Pbld2 (Phenazine biosynthesis-like domain-containing protein 2), Mus musculus

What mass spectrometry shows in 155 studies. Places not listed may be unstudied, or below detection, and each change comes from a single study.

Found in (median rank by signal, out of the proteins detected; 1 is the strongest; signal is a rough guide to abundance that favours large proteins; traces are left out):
- primary hepatocytes: #280 of 4900 (2 studies, 230 to 330)
- liver: #410 of 4400 (90 studies, middle half 250 to 710)
- pancreas: #530 of 7000 (3 studies, 360 to 950)
- hepatocytes: #500 of 3600 (6 studies, 390 to 2400)
- intestine: #1000 of 6000 (4 studies, 230 to 2300)
- jejunum: #940 of 4500 (4 studies, 430 to 2400)
- Paneth cells (Mus musculus with Salmonella enterica): #990 of 4600 (1 study)
- small intestine: #1100 of 6000 (2 studies, 740 to 1500)
- kidney tubules: #1200 of 6100 (2 studies, 1200 to 1300)
- Paneth cells: #1100 of 4600 (1 study)
- glomerulus: #1400 of 6100 (3 studies, 890 to 2100)
- large intestine: #1500 of 7300 (1 study)
- kidney: #1500 of 5900 (17 studies, middle half 510 to 2200)
- type II pneumocytes: #830 of 1600 (1 study)
- cecum: #1800 of 4200 (1 study)
- stomach: #2400 of 7700 (3 studies, 1800 to 4100)
- morula: #1600 of 3300 (1 study)
- ileum: #1800 of 3800 (2 studies, 1100 to 2500)
- alveolar type 2 cells: #1900 of 3700 (1 study)
- small intestine epithelium: #2200 of 4200 (2 studies, 2200 to 2300)
- proximal colon: #2700 of 5900 (1 study)
- MIN6 cells: #3300 of 8300 (1 study)
- soleus muscle: #2600 of 4800 (1 study)
- subcutaneous adipose tissue: #3100 of 6200 (2 studies, 1100 to 5100)
- pancreatic islets: #3400 of 7200 (4 studies, 2000 to 4200)
- distal colon: #3100 of 6000 (1 study)
- brain: #4100 of 9000 (2 studies, 3800 to 4400)
- heart: #3000 of 4600 (1 study)
- intestinal epithelial cells: #3800 of 7300 (1 study)
- colon: #3800 of 6800 (2 studies, 2100 to 5500)
- visceral adipose tissue: #3900 of 6300 (2 studies, 2200 to 5500)
- lung: #4500 of 8400 (3 studies, 3700 to 5900)
- subcutaneous white adipose tissue: #3900 of 6100 (1 study)
- gonadal adipose tissue: #4300 of 6400 (1 study)
- embryonic fibroblasts: #4300 of 6300 (2 studies, 2400 to 6300)

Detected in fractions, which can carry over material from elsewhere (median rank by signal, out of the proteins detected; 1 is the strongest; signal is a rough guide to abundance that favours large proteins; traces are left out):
- liver, cytoplasm: #460 of 6600 (1 study)
- liver, extracellular vesicles: #360 of 1400 (1 study)
- hepatocytes, culture medium: #370 of 1400 (1 study)
- liver, membranes: #630 of 3500 (1 study)
- primary hepatocytes, culture medium: #620 of 2900 (1 study)
- liver, post-nuclear supernatant: #730 of 3800 (1 study)

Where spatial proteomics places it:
- cytoplasm: liver

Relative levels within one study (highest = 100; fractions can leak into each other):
- liver 100, kidney 12, brain 6
- liver 100, kidney 22, brain 14
- liver 100, kidney 38, small intestine 15, brain 11, down to gonadal adipose tissue 2

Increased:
- mini-gut organoids grown from mouse Lgr5+ intestinal stem cells in Matrigel | differentiated enterocyte-like state (Wnt inhibition with IWP-2) vs crypt-like state (Wnt stimulation with CHIR99021) | 120-fold (n=3)
- mini-gut organoids grown in Matrigel from mouse Lgr5+ intestinal stem cells | differentiated (Wnt inhibition, IWP-2) vs crypt-like (Wnt stimulation, CHIR99021) | 110-fold (n=3)
- kidney of C57BL/6J mice | 4 weeks vs 1 week of age | 2.3-fold (n=10)
- liver of male C57BL/6 mice | NPLC0393 vs no NPLC0393, both with CCl4 | 1.6-fold (n=3)
- liver of C57BL/6J mice | 4 weeks vs 1 week of age | 3.3-fold (n=10)
- quiescent primary lung fibroblasts from mice, grown to confluence in culture | 450 mOsm/l medium vs 350 mOsm/l control, both at 37 °C | 1.3-fold (n=2)
- neural retina of mice at postnatal day 18 | rd10 (vehicle-treated) vs normal C57BL/6J | 1.6-fold (n=4)
- small intestinal crypts of young mice | dietary restriction vs ad libitum feeding | 2-fold (n=4)

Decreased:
- mouse oocytes and preimplantation embryos | 8-cell embryo vs 4-cell embryo | 2.4-fold (n=3)
- EpCAM+ colonic epithelial cells sorted from distal colon of C57BL/6 mice | wild-type C. rodentium-attached cells (6 dpi) vs uninfected | 3.6-fold (n=3)
- EpCAM+ colonic epithelial cells sorted from distal colon of C57BL/6 mice | CRM12 C. rodentium-attached cells (6 dpi) vs uninfected | 2.9-fold (n=3)
- distal colon of mice | treated vs untreated | 1.6-fold (n=8)
- duodenum of adult MCPT5WT x ST2f/f littermate control mice | Hpb infection (day 14) vs naive, in control mice | 2-fold (n=4)
- duodenum of adult MCPT5Cre x ST2f/f mast cell ST2 conditional knockout mice | Hpb infection (day 14) vs naive, in mast cell ST2 cKO mice | 2-fold (n=4)
- intestinal epithelial cells isolated from the colon of mice | wild-type Citrobacter rodentium infection vs uninfected | 2.3-fold (n=2)
- mitochondria isolated from liver of adult C3H/HeJ mice | DEN-induced tumor vs saline-treated liver | 4.4-fold (n=8)
- mitochondria isolated from liver of adult C3H/HeJ mice | DEN-induced tumor vs nontumor tissue of DEN-treated mice | 3.1-fold (n=9)
- liver of C57BL/6N-background mice | Apc/Smad4 intestinal cancer cachexia vs wild-type littermates, males | 1.4-fold (n=2)
- liver of BALB/c nude mice | SEKI melanoma xenograft cachexia vs tumour-free controls, males | 1.4-fold (n=2)
- liver of male C57BL/6 mice | CCl4 vs olive oil control | 1.7-fold (n=3)
- liver of LAP-tTA/tetO-MYC mice | MYC-driven hepatocellular carcinoma (MYC on) vs normal liver (MYC off) | 5.8-fold (n=9)
- liver of adult C57BL/6 mice | NRF1 knockout vs control | 2.1-fold (n=12)
- liver of mice | HPRT1 DsiRNA lipid nanoparticles vs no lipid nanoparticles, wild type | 1.5-fold (n=3)
- livers of adult female mice after 24 h fasting | hepatocyte Tsc1 knockout with RagA GTP vs wild type | 1.6-fold (n=4)
- liver of mice | liver-specific Lonp1 knockout vs wild type | 4.4-fold (n=3)
- cytoplasmic fraction of livers from 3-month-old C57BL/6 mice | hepatocyte-specific Atg7 knockout vs control | 1.6-fold
- liver of adult male CD2F1 mice | C26 tumour-bearing cachexia vs PBS control, both vehicle-treated | 1.5-fold (n=4)
- quiescent primary lung fibroblasts from mice, grown to confluence in culture | 32 °C vs 37 °C, both in 350 mOsm/l medium | 1.4-fold (n=2)
- oocyte-like cells (mini-oocytes) induced in culture from mouse embryonic stem cells vs fully grown oocytes collected from ovaries of mice | 8F mini-oocytes (day 21) vs in vivo fully grown oocytes | 3.1-fold (n=3)
- pancreas of mice | cerulein-induced acute pancreatitis vs sham | 1.5-fold (n=6)
- proximal colon of mice | treated vs untreated | 2-fold (n=8)

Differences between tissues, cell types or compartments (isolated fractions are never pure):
- Mus musculus | kidney vs brain | 2.1-fold higher (n=2)
- Mus musculus | kidney vs brain | 1.6-fold higher (n=2)
- Mus musculus nuclear extract | kidney vs liver, ZT4 | 4.5-fold lower (n=3)
- Mus musculus nuclear extract | kidney vs liver, ZT7 | 3.8-fold lower (n=3)
- Mus musculus nuclear extract | kidney vs liver, ZT10 | 12-fold lower (n=3)
- Mus musculus | Lgr5-high cells vs Lgr5-low cells | 2.7-fold lower (n=12)
- hepatocytes sorted by CD73 and E-cadherin from mouse liver | lobule layer 8 vs lobule layer 1 | 1.5-fold higher (n=5)
- Mus musculus | liver vs brain | 17-fold higher (n=2)
- Mus musculus | liver vs brain | 7.2-fold higher (n=2)
- Mus musculus membranes | lung vs liver | quantified only in Liver untreated (n=3)
- Mus musculus nuclear extract | lung vs liver, ZT10 | quantified only in Liver ZT10 (n=3)